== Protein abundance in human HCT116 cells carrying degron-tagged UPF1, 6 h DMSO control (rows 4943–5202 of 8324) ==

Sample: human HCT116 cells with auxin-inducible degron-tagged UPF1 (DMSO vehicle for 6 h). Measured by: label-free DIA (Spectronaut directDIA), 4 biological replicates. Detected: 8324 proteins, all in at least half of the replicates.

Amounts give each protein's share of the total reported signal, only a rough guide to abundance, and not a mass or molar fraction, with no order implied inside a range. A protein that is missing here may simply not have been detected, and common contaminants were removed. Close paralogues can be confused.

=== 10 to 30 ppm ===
A0A1W2PP11 (Rhomboid domain-containing protein); A0A6Q8PF18 (Tripartite motif-containing protein 2); ABR (Active breakpoint cluster region-related protein) [Q12979]; ACD (Adrenocortical dysplasia protein homolog) [Q96AP0]; ACOT8 (Acyl-coenzyme A thioesterase 8) [O14734]; ACTR6 (Actin-related protein 6) [Q9GZN1]; ADO (2-aminoethanethiol dioxygenase) [Q96SZ5]; AFF4 (AF4/FMR2 family member 4) [Q9UHB7]; AFTPH (Aftiphilin) [Q6ULP2]; ALG3 (Dol-P-Man:Man(5)GlcNAc(2)-PP-Dol alpha-1,3-mannosyltransferase) [Q92685]; ANTXR1 (Anthrax toxin receptor 1) [Q9H6X2]; APOBEC3C (DNA dC->dU-editing enzyme APOBEC-3C) [Q9NRW3]; APOBEC3F (DNA dC->dU-editing enzyme APOBEC-3F) [Q8IUX4]; ARHGAP4 (Rho GTPase-activating protein 4) [P98171]; ASB6 (Ankyrin repeat and SOCS box protein 6) [Q9NWX5]; ASDURF (ASNSD1 upstream open reading frame protein) [L0R819]; ATF6 (Cyclic AMP-dependent transcription factor ATF-6 alpha) [P18850]; AURKA (Aurora kinase A) [O14965]; B4GALT5 (Beta-1,4-galactosyltransferase 5) [O43286]; BAD (Bcl2-associated agonist of cell death) [Q92934]; BCAR1 (Breast cancer anti-estrogen resistance protein 1) [P56945]; BET1 (BET1 homolog) [O15155].
BICD1 (Protein bicaudal D homolog 1) [Q96G01]; BRCA2 (Breast cancer type 2 susceptibility protein) [P51587]; BRCC3 (Lys-63-specific deubiquitinase BRCC36) [P46736]; C12orf75 (Chromosome 12 open reading frame 75) [F8VQD4]; C16orf87 (UPF0547 protein C16orf87) [Q6PH81]; C2orf69 (Mitochondrial protein C2orf69) [Q8N8R5]; C3orf52 [C3orf52_NMDRHT00275974_50_700_NMDRHT0027]; C5orf24 (UPF0461 protein C5orf24) [Q7Z6I8]; C9orf40 (Uncharacterized protein C9orf40) [Q8IXQ3]; CAPN5 (Calpain-5) [O15484]; CC2D1B (Coiled-coil and C2 domain-containing protein 1B) [Q5T0F9]; CCDC117 (Coiled-coil domain-containing protein 117) [Q8IWD4]; CCDC22 (Coiled-coil domain-containing protein 22) [O60826]; CCDC90B (Coiled-coil domain-containing protein 90B, mitochondrial) [Q9GZT6]; CCDC93 (Coiled-coil domain-containing protein 93) [Q567U6]; CDC37L1 (Hsp90 co-chaperone Cdc37-like 1) [Q7L3B6]; CDC42EP1 (Cdc42 effector protein 1) [Q00587]; CDC42EP4 (Cdc42 effector protein 4) [Q9H3Q1]; CDS2 (Phosphatidate cytidylyltransferase 2) [O95674]; CENPE (Centromere-associated protein E) [Q02224]; CERS5 (Ceramide synthase 5) [Q8N5B7]; CHDH (Choline dehydrogenase, mitochondrial) [Q8NE62].
CLDND1 (Claudin domain-containing protein 1) [Q9NY35]; CLN5 (Bis(monoacylglycero)phosphate synthase CLN5) [O75503]; CMTM4 (CKLF-like MARVEL transmembrane domain-containing protein 4) [Q8IZR5]; COG3 (Conserved oligomeric Golgi complex subunit 3) [Q96JB2]; COMMD1 (COMM domain-containing protein 1) [Q8N668]; COMMD10 (COMM domain-containing protein 10) [Q9Y6G5]; COMMD9 (COMM domain-containing protein 9) [Q9P000]; COQ3 (Ubiquinone biosynthesis O-methyltransferase, mitochondrial) [Q9NZJ6]; CRIPT (Cysteine-rich PDZ-binding protein) [Q9P021]; CSNK1G2 (Casein kinase I isoform gamma-2) [P78368]; CST6 (Cystatin-M) [Q15828]; DCTN6 (Dynactin subunit 6) [O00399]; DERL2 (Derlin-2) [Q9GZP9]; DGKA (Diacylglycerol kinase alpha) [P23743]; DHX32 (Putative pre-mRNA-splicing factor ATP-dependent RNA helicase DHX32) [Q7L7V1]; DIAPH3 (Protein diaphanous homolog 3) [Q9NSV4]; DLG3 (Disks large homolog 3) [Q92796]; DNAJC15 (DnaJ homolog subfamily C member 15) [Q9Y5T4]; DNAJC17 (DnaJ homolog subfamily C member 17) [Q9NVM6]; DPH5 (Diphthine methyl ester synthase) [Q9H2P9]; DSN1 (Kinetochore-associated protein DSN1 homolog) [Q9H410]; DYRK1A (Dual specificity tyrosine-phosphorylation-regulated kinase 1A) [Q13627].
EAF1 (ELL-associated factor 1) [Q96JC9]; EIF2AK4 (eIF-2-alpha kinase GCN2) [Q9P2K8]; EIPR1 (EARP and GARP complex-interacting protein 1) [Q53HC9]; ELP6 (Elongator complex protein 6) [Q0PNE2]; ENPP4 (Bis(5'-adenosyl)-triphosphatase ENPP4) [Q9Y6X5]; ENSG00000285839 [ENSG00000285839_NMDRHT00004014_53_1114_N]; EPHA1 (Ephrin type-A receptor 1) [P21709]; ERF (ETS domain-containing transcription factor ERF) [P50548]; ERVK3-1 (Endogenous retrovirus group K3 member 1) [B3KNS4]; EXOC5 (Exocyst complex component 5) [O00471]; EXOC6 (Exocyst complex component 6) [Q8TAG9]; FAM172A [FAM172A_NMDRHT00311753_173_1420_NMDRHT00]; FAM83D (Protein FAM83D) [Q9H4H8]; FASTKD1 (FAST kinase domain-containing protein 1, mitochondrial) [Q53R41]; FBXL6 (F-box/LRR-repeat protein 6) [Q8N531]; FIBP (Acidic fibroblast growth factor intracellular-binding protein) [O43427]; FIGNL1 (Fidgetin-like protein 1) [Q6PIW4]; FN1 (Fibronectin) [P02751]; FOLR1 (Folate receptor alpha) [P15328]; GABPB1 (GA-binding protein subunit beta-1) [Q06547]; GAL (Galanin peptides) [P22466]; GOLGA4 (Golgin subfamily A member 4) [Q13439].
GOLIM4 (Golgi integral membrane protein 4) [O00461]; GON7 (EKC/KEOPS complex subunit GON7) [Q9BXV9]; GPAM (Glycerol-3-phosphate acyltransferase 1, mitochondrial) [Q9HCL2]; H2BK1 (Histone H2B type 2-K1) [A0A2R8Y619]; HAUS8 (HAUS augmin-like complex subunit 8) [Q9BT25]; HDAC3 (Histone deacetylase 3) [O15379]; HERC5 (E3 ISG15--protein ligase HERC5) [Q9UII4]; HINT3 (Adenosine 5'-monophosphoramidase HINT3) [Q9NQE9]; HS1BP3 (HCLS1-binding protein 3) [Q53T59]; HSCB (Iron-sulfur cluster co-chaperone protein HscB) [Q8IWL3]; INIP (SOSS complex subunit C) [Q9NRY2]; INPP5F (Phosphatidylinositide phosphatase SAC2) [Q9Y2H2]; ITSN2 (Intersectin-2) [Q9NZM3]; IVNS1ABP (Influenza virus NS1A-binding protein) [Q9Y6Y0]; JADE1 (Protein Jade-1) [Q6IE81]; KATNA1 (Katanin p60 ATPase-containing subunit A1) [O75449]; KDELR2 (ER lumen protein-retaining receptor 2) [P33947]; KDF1 (Keratinocyte differentiation factor 1) [Q8NAX2]; KIAA1143 (Uncharacterized protein KIAA1143) [Q96AT1]; KIF18A (Kinesin-like protein KIF18A) [Q8NI77]; KIF18B (Kinesin-like protein KIF18B) [Q86Y91]; KIF21A (Kinesin-like protein KIF21A) [Q7Z4S6].
KLHL7 (Kelch-like protein 7) [Q8IXQ5]; KMT2B (Histone-lysine N-methyltransferase 2B) [Q9UMN6]; LAMA5 (Laminin subunit alpha-5) [O15230]; LARGE2 (Xylosyl- and glucuronyltransferase LARGE2) [Q8N3Y3]; LDLRAP1 (Low density lipoprotein receptor adapter protein 1) [Q5SW96]; LNX2 (Ligand of Numb protein X 2) [Q8N448]; LYRM1 (LYR motif-containing protein 1) [O43325]; MAD2L2 (Mitotic spindle assembly checkpoint protein MAD2B) [Q9UI95]; MAP2K7 (Dual specificity mitogen-activated protein kinase kinase 7) [O14733]; MAP3K1 (Mitogen-activated protein kinase kinase kinase 1) [Q13233]; MARVELD2 (MARVEL domain-containing protein 2) [Q8N4S9]; MBNL2 (Muscleblind-like protein 2) [Q5VZF2]; MED18 (Mediator of RNA polymerase II transcription subunit 18) [Q9BUE0]; MED21 (Mediator of RNA polymerase II transcription subunit 21) [Q13503]; MED9 (Mediator of RNA polymerase II transcription subunit 9) [Q9NWA0]; MEF2D (Myocyte-specific enhancer factor 2D) [Q14814]; METTL13 (eEF1A lysine and N-terminal methyltransferase) [Q8N6R0]; METTL14 (N(6)-adenosine-methyltransferase non-catalytic subunit METTL14) [Q9HCE5]; MICALL1 (MICAL-like protein 1) [Q8N3F8]; MICU2 (Calcium uptake protein 2, mitochondrial) [Q8IYU8]; MIEF1 (Mitochondrial dynamics protein MID51) [B0QY95]; MINDY3 (Ubiquitin carboxyl-terminal hydrolase MINDY-3) [Q9H8M7].
MLKL (Mixed lineage kinase domain-like protein) [Q8NB16]; MLLT1 (Protein ENL) [Q03111]; MMADHC (Cobalamin trafficking protein CblD) [Q9H3L0]; MMS22L (Protein MMS22-like) [Q6ZRQ5]; MTHFR (Methylenetetrahydrofolate reductase (NADPH)) [P42898]; MTUS1 (Microtubule-associated tumor suppressor 1) [Q9ULD2]; MUL1 (Mitochondrial ubiquitin ligase activator of NFKB 1) [Q969V5]; MYL6B (Myosin light chain 6B) [P14649]; MYO5B (Unconventional myosin-Vb) [Q9ULV0]; NAA40 (N-alpha-acetyltransferase 40) [Q86UY6]; NPAT (Protein NPAT) [Q14207]; NR2F6 (Nuclear receptor subfamily 2 group F member 6) [P10588]; NTSR1 (Neurotensin receptor type 1) [P30989]; NUB1 (NEDD8 ultimate buster 1) [Q9Y5A7]; NUBPL (Iron-sulfur cluster transfer protein NUBPL) [Q8TB37]; NUDT18 (8-oxo-dGDP phosphatase NUDT18) [Q6ZVK8]; OGDHL (2-oxoglutarate dehydrogenase-like, mitochondrial) [Q9ULD0]; OIP5 (Protein Mis18-beta) [O43482]; OSBPL9 (Oxysterol-binding protein-related protein 9) [Q96SU4]; P3H4 (Endoplasmic reticulum protein SC65) [Q92791]; PARD6B (Partitioning defective 6 homolog beta) [Q9BYG5]; PCGF6 (Polycomb group RING finger protein 6) [Q9BYE7].
PDCL (Phosducin-like protein) [Q13371]; PDLIM3 (PDZ and LIM domain protein 3) [Q53GG5]; PEX19 (Peroxisomal biogenesis factor 19) [P40855]; PGGT1B (Geranylgeranyl transferase type-1 subunit beta) [P53609]; PGS1 (CDP-diacylglycerol--glycerol-3-phosphate 3-phosphatidyltransferase, mitochondrial) [Q32NB8]; PIGG (GPI ethanolamine phosphate transferase 2, catalytic subunit) [Q5H8A4]; PKMYT1 (Membrane-associated tyrosine- and threonine-specific cdc2-inhibitory kinase) [Q99640]; PLB1 (Phospholipase B1, membrane-associated) [Q6P1J6]; PLD2 (Phospholipase D2) [O14939]; PLEK2 (Pleckstrin-2) [Q9NYT0]; PLEKHA1 (Pleckstrin homology domain-containing family A member 1) [Q9HB21]; PMF1-BGLAP [PMF1-BGLAP_NMDRHT00001719_23_655_NMDRHT0]; POGLUT2 (Protein O-glucosyltransferase 2) [Q6UW63]; POLR1H (DNA-directed RNA polymerase I subunit RPA12) [Q9P1U0]; PRELID1 (PRELI domain-containing protein 1, mitochondrial) [Q9Y255]; PREPL (Prolyl endopeptidase-like) [Q4J6C6]; PRKAB1 (5'-AMP-activated protein kinase subunit beta-1) [Q9Y478]; RAB6B (Ras-related protein Rab-6B) [Q9NRW1]; RAF1 (RAF proto-oncogene serine/threonine-protein kinase) [P04049]; RBM38 (RNA-binding protein 38) [Q9H0Z9]; RBM4B (RNA-binding protein 4B) [Q9BQ04]; RETREG2 (Reticulophagy regulator 2) [Q8NC44].
RMND5A (E3 ubiquitin-protein transferase RMND5A) [Q9H871]; RNF214 (RING finger protein 214) [Q8ND24]; RNF7 (RING-box protein 2) [Q9UBF6]; RPAIN (RPA-interacting protein) [Q86UA6]; RPAP1 (RNA polymerase II-associated protein 1) [Q9BWH6]; RPP14 (Ribonuclease P protein subunit p14) [O95059]; RTN4IP1 (NAD(P)H oxidoreductase RTN4IP1, mitochondrial) [Q8WWV3]; RWDD4 (RWD domain-containing protein 4) [Q6NW29]; SAV1 (Protein salvador homolog 1) [Q9H4B6]; SCD5 (Stearoyl-CoA desaturase 5) [Q86SK9]; SCLY (Selenocysteine lyase) [Q96I15]; SCML2 (Sex comb on midleg-like protein 2) [Q9UQR0]; SCRN2 (Secernin-2) [Q96FV2]; SETDB1 (Histone-lysine N-methyltransferase SETDB1) [Q15047]; SH2D3A (SH2 domain-containing protein 3A) [Q9BRG2]; SIPA1L1 (Signal-induced proliferation-associated 1-like protein 1) [O43166]; SKA1 (SKA complex subunit 1) [Q96BD8]; SLC25A36 (Solute carrier family 25 member 36) [Q96CQ1]; SLC30A6 (Zinc transporter 6) [Q6NXT4]; SLC39A6 (Zinc transporter ZIP6) [Q13433]; SLC39A7 (Zinc transporter SLC39A7) [Q92504]; SLC66A3 (Solute carrier family 66 member 3) [Q8N755].
SMIM10L1 (Small integral membrane protein 10-like protein 1) [P0DMW3]; SMIM26 (Small integral membrane protein 26) [A0A096LP01]; SMYD5 (Protein-lysine N-trimethyltransferase SMYD5) [Q6GMV2]; SORT1 (Sortilin) [Q99523]; SPAST (Spastin) [Q9UBP0]; SPPL2A (Signal peptide peptidase-like 2A) [Q8TCT8]; STARD3NL (STARD3 N-terminal-like protein) [O95772]; STEAP2 (Metalloreductase STEAP2) [Q8NFT2]; STK38L (Serine/threonine-protein kinase 38-like) [Q9Y2H1]; SUFU (Suppressor of fused homolog) [Q9UMX1]; SUPT7L (STAGA complex 65 subunit gamma) [O94864]; SVIP (Small VCP/p97-interacting protein) [Q8NHG7]; SYNJ2 (Synaptojanin-2) [O15056]; TAF6L (TAF6-like RNA polymerase II p300/CBP-associated factor-associated factor 65 kDa subunit 6L) [Q9Y6J9]; TAF7 (Transcription initiation factor TFIID subunit 7) [Q15545]; TANK (TRAF family member-associated NF-kappa-B activator) [Q92844]; TARS2 (Threonine--tRNA ligase, mitochondrial) [Q9BW92]; TBC1D9B (TBC1 domain family member 9B) [Q66K14]; TDP2 (Tyrosyl-DNA phosphodiesterase 2) [O95551]; TDRKH (Tudor and KH domain-containing protein) [Q9Y2W6]; TEFM (Transcription elongation factor, mitochondrial) [Q96QE5]; TIPIN (TIMELESS-interacting protein) [Q9BVW5].
TM7SF2 (Delta(14)-sterol reductase TM7SF2) [O76062]; TMC4 (Voltage-gated chloride channel TMC4) [Q7Z404]; TMEM126B (Complex I assembly factor TMEM126B, mitochondrial) [Q8IUX1]; TMEM147 (BOS complex subunit TMEM147) [Q9BVK8]; TMEM181 (Transmembrane protein 181) [Q9P2C4]; TMEM230 (Transmembrane protein 230) [Q96A57]; TMEM51 (Transmembrane protein 51) [Q9NW97]; TMEM9 (Proton-transporting V-type ATPase complex assembly regulator TMEM9) [Q9P0T7]; TMF1 (TATA element modulatory factor) [P82094]; TMX4 (Thioredoxin-related transmembrane protein 4) [Q9H1E5]; TOR1B (Torsin-1B) [O14657]; TPBG (Trophoblast glycoprotein) [Q13641]; TRIM56 (E3 ubiquitin-protein ligase TRIM56) [Q9BRZ2]; TSEN15 (tRNA-splicing endonuclease subunit Sen15) [Q8WW01]; TSEN2 (tRNA-splicing endonuclease subunit Sen2) [Q8NCE0]; TSPAN14 (Tetraspanin-14) [Q8NG11]; TSR3 (18S rRNA aminocarboxypropyltransferase) [Q9UJK0]; TTC12 (Tetratricopeptide repeat protein 12) [Q9H892]; TTC21A (Tetratricopeptide repeat protein 21A) [Q8NDW8]; TYW1 (S-adenosyl-L-methionine-dependent tRNA 4-demethylwyosine synthase TYW1) [Q9NV66]; UBIAD1 (UbiA prenyltransferase domain-containing protein 1) [Q9Y5Z9]; UBR1 (E3 ubiquitin-protein ligase UBR1) [Q8IWV7].
UBXN6 (UBX domain-containing protein 6) [Q9BZV1]; UCKL1 (Uridine-cytidine kinase-like 1) [Q9NWZ5]; UMAD1 (UBAP1-MVB12-associated (UMA)-domain containing protein 1) [C9J7I0]; UNK (RING finger protein unkempt homolog) [Q9C0B0]; VSIR (V-type immunoglobulin domain-containing suppressor of T-cell activation) [Q9H7M9]; WDR41 (WD repeat-containing protein 41) [Q9HAD4]; WDR76 (WD repeat-containing protein 76) [Q9H967]; WIPF2 (WAS/WASL-interacting protein family member 2) [Q8TF74]; ZBTB9 (Zinc finger and BTB domain-containing protein 9) [Q96C00]; ZC3H7A (Zinc finger CCCH domain-containing protein 7A) [Q8IWR0]; ZCCHC10 (Zinc finger CCHC domain-containing protein 10) [Q8TBK6]; ZDHHC18 (Palmitoyltransferase ZDHHC18) [Q9NUE0]; ZMYM1 (Zinc finger MYM-type protein 1) [Q5SVZ6]; ZNF146 (Zinc finger protein OZF) [Q15072]; ZNF148 (Zinc finger protein 148) [Q9UQR1]; ZNF574 (Zinc finger protein 574) [Q6ZN55]; ZNHIT3 (Zinc finger HIT domain-containing protein 3) [Q15649]; ZNHIT6 (Box C/D snoRNA protein 1) [Q9NWK9].